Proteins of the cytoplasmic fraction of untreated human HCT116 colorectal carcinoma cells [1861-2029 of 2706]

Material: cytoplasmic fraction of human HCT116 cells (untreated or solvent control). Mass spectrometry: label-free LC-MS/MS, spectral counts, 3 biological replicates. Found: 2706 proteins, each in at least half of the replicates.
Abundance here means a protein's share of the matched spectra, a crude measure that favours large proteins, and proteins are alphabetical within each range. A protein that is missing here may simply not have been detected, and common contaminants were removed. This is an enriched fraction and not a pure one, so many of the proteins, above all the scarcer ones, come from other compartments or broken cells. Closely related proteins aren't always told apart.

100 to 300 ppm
Multidrug resistance-associated protein 1 (ABCC1) [P33527]: known location: cell membrane and basolateral cell membrane; Amyloid-beta precursor protein (APP) [P05067]: known location: cell membrane and membrane; Amphiregulin (AREG) [P15514]: known location: membrane; PRA1 family protein 3 (ARL6IP5) [O75915]: known location: endoplasmic reticulum and cell membrane; Breast cancer anti-estrogen resistance protein 3 (BCAR3) [O75815]: known location: cytoplasm and cell junction; CAP-Gly domain-containing linker protein 1 (CLIP1) [P30622]: known location: cytoplasm and cytoskeleton; Putative lipid scramblase CLPTM1 (CLPTM1) [O96005]: known location: membrane; Carboxypeptidase A4 (CPA4) [Q9UI42]: known location: secreted; Copine-2 (CPNE2) [Q96FN4]: known location: cytoplasm and nucleus; Tyrosine-protein kinase CSK (CSK) [P41240]: known location: cytoplasm and cell membrane; Cytoplasmic tRNA 2-thiolation protein 1 (CTU1) [Q7Z7A3]: known location: cytoplasm; Discoidin, CUB and LCCL domain-containing protein 2 (DCBLD2) [Q96PD2]: known location: membrane; N(G),N(G)-dimethylarginine dimethylaminohydrolase 1 (DDAH1) [O94760]; Phospholipase DDHD1 (DDHD1) [Q8NEL9]: known location: cytoplasm; 7-dehydrocholesterol reductase (DHCR7) [Q9UBM7]: known location: endoplasmic reticulum; Disks large-associated protein 5 (DLGAP5) [Q15398]: known location: nucleus and cytoplasm; Guanine nucleotide-binding protein subunit alpha-13 (GNA13) [Q14344]: known location: cell membrane and melanosome; 5'-deoxynucleotidase HDDC2 (HDDC2) [Q7Z4H3]; Cation-independent mannose-6-phosphate receptor (IGF2R) [P11717]: known location: Golgi and endosome membrane; Probable E3 ubiquitin-protein ligase IRF2BPL (IRF2BPL) [Q9H1B7]: known location: nucleus; Lysine-specific demethylase 3B (KDM3B) [Q7LBC6]: known location: nucleus.
Myristoylated alanine-rich C-kinase substrate (MARCKS) [P29966]: known location: cell membrane and cytoplasm; Membrane-bound acylglycerophosphatidylinositol O-acyltransferase MBOAT7 (MBOAT7) [Q96N66]: known location: endoplasmic reticulum; Migration and invasion enhancer 1 (MIEN1) [Q9BRT3]: known location: cytoplasm and cytosol; Large ribosomal subunit protein uL24m (MRPL24) [Q96A35]: known location: mitochondrion; Large ribosomal subunit protein mL40 (MRPL40) [Q9NQ50]: known location: mitochondrion; Large ribosomal subunit protein bL9m (MRPL9) [Q9BYD2]: known location: mitochondrion; Small ribosomal subunit protein uS11m (MRPS11) [P82912]: known location: mitochondrion; Nicastrin (NCSTN) [Q92542]: known location: membrane and cytoplasmic vesicle membrane; NADH dehydrogenase [ubiquinone] 1 alpha subcomplex assembly factor 4 (NDUFAF4) [Q9P032]: known location: mitochondrion and membrane; Nucleoporin p58/p45 (NUP58) [Q9BVL2]: known location: nucleus and nuclear pore complex; Polyadenylate-binding protein 2 (PABPN1) [Q86U42]: known location: nucleus and cytoplasm; Ethanolamine-phosphate cytidylyltransferase (PCYT2) [Q99447]; 5'-AMP-activated protein kinase catalytic subunit alpha-1 (PRKAA1) [Q13131]: known location: cytoplasm and nucleus; Protein PRRC2A (PRRC2A) [P48634]: known location: cytoplasm and nucleus; Proteasome subunit beta type-7 (PSMB7) [Q99436]: known location: cytoplasm and nucleus; Putative peptidyl-tRNA hydrolase PTRHD1 (PTRHD1) [Q6GMV3]; Pumilio homolog 1 (PUM1) [Q14671]: known location: cytoplasm and p-body; E3 SUMO-protein ligase RanBP2 (RANBP2) [P49792]: known location: nucleus and nuclear pore complex; RNA-binding protein 39 (RBM39) [Q14498]: known location: nucleus; Retinol dehydrogenase 11 (RDH11) [Q8TC12]: known location: endoplasmic reticulum; Ras-related protein R-Ras (RRAS) [P10301]: known location: cell membrane.
Retinoid-inducible serine carboxypeptidase (SCPEP1) [Q9HB40]: known location: secreted; Splicing factor, proline- and glutamine-rich (SFPQ) [P23246]: known location: nucleus and cytoplasm; Serine palmitoyltransferase 1 (SPTLC1) [O15269]: known location: endoplasmic reticulum; Serine palmitoyltransferase 2 (SPTLC2) [O15270]: known location: endoplasmic reticulum; TATA-binding protein-associated factor 2N (TAF15) [Q92804]: known location: nucleus and cytoplasm; Probable tRNA(His) guanylyltransferase (THG1L) [Q9NWX6]: known location: cytoplasm and mitochondrion; Transmembrane protein 33 (TMEM33) [P57088]: known location: endoplasmic reticulum and melanosome; Ubiquitin-conjugating enzyme E2 C (UBE2C) [O00762]; Ubiquitin-conjugating enzyme E2 G1 (UBE2G1) [P62253]; Ubiquitin-conjugating enzyme E2 H (UBE2H) [P62256]; Ubiquitin conjugation factor E4 B (UBE4B) [O95155]: known location: cytoplasm and nucleus; Ubiquitin carboxyl-terminal hydrolase 39 (USP39) [Q53GS9]: known location: nucleus; Xaa-Pro aminopeptidase 3 (XPNPEP3) [Q9NQH7]: known location: mitochondrion and cytoplasm; AN1-type zinc finger protein 1 (ZFAND1) [Q8TCF1]: known location: cytoplasm and stress granule; E3 ubiquitin-protein ligase ZFP91 (ZFP91) [Q96JP5]: known location: nucleus.

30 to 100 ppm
Costars family protein ABRACL (ABRACL) [Q9P1F3]; Acylglycerol kinase, mitochondrial (AGK) [Q53H12]: known location: mitochondrion; RAC-alpha serine/threonine-protein kinase (AKT1) [P31749]: known location: cytoplasm and nucleus; Apoptosis inhibitor 5 (API5) [Q9BZZ5]: known location: nucleus and cytoplasm; Rho guanine nucleotide exchange factor 10 (ARHGEF10) [O15013]; E3 ubiquitin-protein ligase ARIH1 (ARIH1) [Q9Y4X5]: known location: cytoplasm and nucleus; ADP-ribosylation factor-like protein 2-binding protein (ARL2BP) [Q9Y2Y0]: known location: cytoplasm and mitochondrion; Actin-related protein 2/3 complex subunit 5 (ARPC5) [O15511]: known location: cytoplasm and cytoskeleton; Acid ceramidase (ASAH1) [Q13510]: known location: lysosome and secreted; Cysteine protease ATG4B (ATG4B) [Q9Y4P1]: known location: cytoplasm and cytosol; BAG family molecular chaperone regulator 5 (BAG5) [Q9UL15]; BAR/IMD domain-containing adapter protein 2-like 1 (BAIAP2L1) [Q9UHR4]: known location: cytoplasm and cytoskeleton; Bcl-2-like protein 1 (BCL2L1) [Q07817]: known location: mitochondrion and cytoplasmic vesicle; Bcl-2-like protein 13 (BCL2L13) [Q9BXK5]: known location: mitochondrion and nucleus; Cell division cycle protein 20 homolog (CDC20) [Q12834]: known location: cytoplasm and cytoskeleton; Ceramide synthase 2 (CERS2) [Q96G23]: known location: endoplasmic reticulum; Charged multivesicular body protein 4b (CHMP4B) [Q9H444]: known location: cytoplasm and cytosol; Cold-inducible RNA-binding protein (CIRBP) [Q14011]: known location: nucleus and nucleoplasm; Cytochrome c oxidase assembly protein COX11, mitochondrial (COX11) [Q9Y6N1]: known location: mitochondrion; Cytochrome c oxidase subunit 7A2, mitochondrial (COX7A2) [P14406]: known location: mitochondrion; Copper homeostasis protein cutC homolog (CUTC) [Q9NTM9]: known location: cytoplasm and nucleus; Probable ATP-dependent RNA helicase DDX20 (DDX20) [Q9UHI6]: known location: cytoplasm and nucleus; Dehydrogenase/reductase SDR family member 7 (DHRS7) [Q9Y394]: known location: endoplasmic reticulum; Cytoplasmic dynein 1 light intermediate chain 2 (DYNC1LI2) [O43237]: known location: cytoplasm and cytoskeleton.
Translation initiation factor eIF2B subunit gamma (EIF2B3) [Q9NR50]: known location: cytoplasm and cytosol; ER membrane protein complex subunit 8 (EMC8) [O43402]: known location: endoplasmic reticulum; Protein enabled homolog (ENAH) [Q8N8S7]: known location: cytoplasm and cytoskeleton; Mitochondrial enolase superfamily member 1 (ENOSF1) [Q7L5Y1]: known location: mitochondrion; Oxaloacetate tautomerase FAHD1, mitochondrial (FAHD1) [Q6P587]: known location: mitochondrion and cytoplasm; Large ribosomal subunit protein mL64 (GADD45GIP1) [Q8TAE8]: known location: mitochondrion and nucleus; Ribosome-releasing factor 2, mitochondrial (GFM2) [Q969S9]: known location: mitochondrion; Progranulin (GRN) [P28799]: known location: secreted and lysosome; Hypoxia-inducible factor 1-alpha inhibitor (HIF1AN) [Q9NWT6]: known location: nucleus and cytoplasm; Heterogeneous nuclear ribonucleoprotein R (HNRNPR) [O43390]: known location: nucleus and microsome; Protein Hook homolog 1 (HOOK1) [Q9UJC3]: known location: cytoplasm and cytoskeleton; Inverted formin-2 (INF2) [Q27J81]: known location: cytoplasm and perinuclear region; IST1 homolog (IST1) [P53990]: known location: cytoplasmic vesicle and cytoplasm; Isovaleryl-CoA dehydrogenase, mitochondrial (IVD) [P26440]: known location: mitochondrion; Kynurenine--oxoglutarate transaminase 3 (KYAT3) [Q6YP21]; Lysosome-associated membrane glycoprotein 2 (LAMP2) [P13473]: known location: lysosome and endosome membrane; Protein lin-7 homolog C (LIN7C) [Q9NUP9]: known location: cell membrane and basolateral cell membrane; Large subunit GTPase 1 homolog (LSG1) [Q9H089]: known location: cytoplasm and endoplasmic reticulum; U6 snRNA-associated Sm-like protein LSm1 (LSM1) [O15116]: known location: cytoplasm and p-body; Lipolysis-stimulated lipoprotein receptor (LSR) [Q86X29]: known location: cell membrane and cell junction; Leucine zipper transcription factor-like protein 1 (LZTFL1) [Q9NQ48]: known location: cytoplasm; Dual specificity mitogen-activated protein kinase kinase 4 (MAP2K4) [P45985]: known location: cytoplasm and nucleus; Microtubule-associated protein tau (MAPT) [P10636]: known location: cytoplasm and cytosol; Mitochondrial genome maintenance exonuclease 1 (MGME1) [Q9BQP7]: known location: mitochondrion.
MOB kinase activator 1A (MOB1A) [Q9H8S9]; MOB kinase activator 1B (MOB1B) [Q7L9L4]: known location: cytoplasm and nucleus; Large ribosomal subunit protein uL23m (MRPL23) [Q16540]: known location: mitochondrion; Large ribosomal subunit protein uL29m (MRPL47) [Q9HD33]: known location: mitochondrion; Large ribosomal subunit protein mL53 (MRPL53) [Q96EL3]: known location: mitochondrion; Large ribosomal subunit protein mL55 (MRPL55) [Q7Z7F7]: known location: mitochondrion; Metaxin-1 (MTX1) [Q13505]: known location: membrane and mitochondrion; Multivesicular body subunit 12A (MVB12A) [Q96EY5]: known location: cytoplasm and nucleus; Condensin complex subunit 3 (NCAPG) [Q9BPX3]: known location: nucleus and cytoplasm; NADH dehydrogenase [ubiquinone] 1 alpha subcomplex subunit 12 (NDUFA12) [Q9UI09]: known location: mitochondrion; Cytochrome c oxidase subunit NDUFA4 (NDUFA4) [O00483]: known location: mitochondrion; NADH dehydrogenase [ubiquinone] 1 beta subcomplex subunit 11, mitochondrial (NDUFB11) [Q9NX14]: known location: mitochondrion; NADH dehydrogenase [ubiquinone] iron-sulfur protein 6, mitochondrial (NDUFS6) [O75380]: known location: mitochondrion; Ubiquitin-like protein NEDD8 (NEDD8) [Q15843]: known location: nucleus; Serine/threonine-protein kinase Nek9 (NEK9) [Q8TD19]: known location: cytoplasm and nucleus; Protein NipSnap homolog 2 (NIPSNAP2) [O75323]: known location: mitochondrion; 28S rRNA (cytosine-C(5))-methyltransferase (NSUN5) [Q96P11]: known location: nucleus and nucleolus; Osteoclast-stimulating factor 1 (OSTF1) [Q92882]: known location: cytoplasm; Phosphatidylinositol 5-phosphate 4-kinase type-2 alpha (PIP4K2A) [P48426]: known location: cell membrane and nucleus; Xaa-Arg dipeptidase (PM20D2) [Q8IYS1]; Phosphomevalonate kinase (PMVK) [Q15126]: known location: cytoplasm and cytosol; RelA-associated inhibitor (PPP1R13L) [Q8WUF5]: known location: cytoplasm and nucleus; Protein phosphatase 1 regulatory subunit 14B (PPP1R14B) [Q96C90]: known location: cytoplasm; Serine/threonine-protein phosphatase 2A 65 kDa regulatory subunit A beta isoform (PPP2R1B) [P30154].
Serine/threonine-protein phosphatase 4 regulatory subunit 1 (PPP4R1) [Q8TF05]; DNA primase small subunit (PRIM1) [P49642]; PH and SEC7 domain-containing protein 3 (PSD3) [Q9NYI0]: known location: cell membrane and cell projection; Serine/threonine-protein phosphatase 2A activator (PTPA) [Q15257]: known location: cytoplasm and nucleus; Poliovirus receptor (PVR) [P15151]: known location: cell membrane and secreted; Periodic tryptophan protein 1 homolog (PWP1) [Q13610]: known location: nucleus and nucleolus; Transcriptional regulator QRICH1 (QRICH1) [Q2TAL8]: known location: nucleus and cytoplasm; All-trans-retinol 13,14-reductase (RETSAT) [Q6NUM9]: known location: endoplasmic reticulum; 2-iminobutanoate/2-iminopropanoate deaminase (RIDA) [P52758]: known location: cytoplasm and nucleus; Ras and Rab interactor 1 (RIN1) [Q13671]: known location: cytoplasm and membrane; Ribonuclease P protein subunit p30 (RPP30) [P78346]: known location: nucleus and nucleolus; Phosphatidylinositol-3-phosphatase SAC1 (SACM1L) [Q9NTJ5]: known location: endoplasmic reticulum and Golgi; Secretory carrier-associated membrane protein 2 (SCAMP2) [O15127]: known location: Golgi and recycling endosome membrane; Secretory carrier-associated membrane protein 3 (SCAMP3) [O14828]: known location: membrane; Protein scribble homolog (SCRIB) [Q14160]: known location: cell membrane and cell junction; Secernin-2 (SCRN2) [Q96FV2]; SCY1-like protein 2 (SCYL2) [Q6P3W7]: known location: cytoplasmic vesicle and clathrin-coated vesicle; Syntenin-1 (SDCBP) [O00560]: known location: cell junction and focal adhesion; Serine dehydratase-like (SDSL) [Q96GA7]; Nucleoporin SEH1 (SEH1L) [Q96EE3]: known location: chromosome and centromere; Large neutral amino acids transporter small subunit 1 (SLC7A5) [Q01650]: known location: apical cell membrane and cell membrane; Synaptosomal-associated protein 23 (SNAP23) [O00161]: known location: cell membrane and synapse; Vacuolar-sorting protein SNF8 (SNF8) [Q96H20]: known location: cytoplasm and endosome membrane; Signal recognition particle 19 kDa protein (SRP19) [P09132]: known location: cytoplasm and nucleus.
Striatin (STRN) [O43815]: known location: cytoplasm and membrane; Striatin-3 (STRN3) [Q13033]: known location: cytoplasm and membrane; E3 ubiquitin-protein ligase CHIP (STUB1) [Q9UNE7]: known location: cytoplasm and nucleus; Activated RNA polymerase II transcriptional coactivator p15 (SUB1) [P53999]: known location: nucleus; Transducin beta-like protein 2 (TBL2) [Q9Y4P3]; Mitochondrial import inner membrane translocase subunit Tim13 (TIMM13) [Q9Y5L4]: known location: mitochondrion; TIP41-like protein (TIPRL) [O75663]: known location: cytoplasm; Calcium load-activated calcium channel (TMCO1) [Q9UM00]: known location: endoplasmic reticulum and Golgi; Transmembrane protein 43 (TMEM43) [Q9BTV4]: known location: endoplasmic reticulum and nucleus; Tumor necrosis factor receptor superfamily member 10B (TNFRSF10B) [O14763]: known location: membrane; Tripeptidyl-peptidase 2 (TPP2) [P29144]: known location: cytoplasm and nucleus; Protein VAC14 homolog (VAC14) [Q08AM6]: known location: endosome membrane and microsome membrane; Vesicle-associated membrane protein 2 (VAMP2) [P63027]: known location: cytoplasmic vesicle and secretory vesicle; Vacuolar protein sorting-associated protein 37A (VPS37A) [Q8NEZ2]: known location: late endosome membrane and nucleus; Actin nucleation-promoting factor WASL (WASL) [O00401]: known location: cytoplasm and cytoskeleton; Tyrosine-protein kinase Yes (YES1) [P07947]: known location: cell membrane and cytoplasm.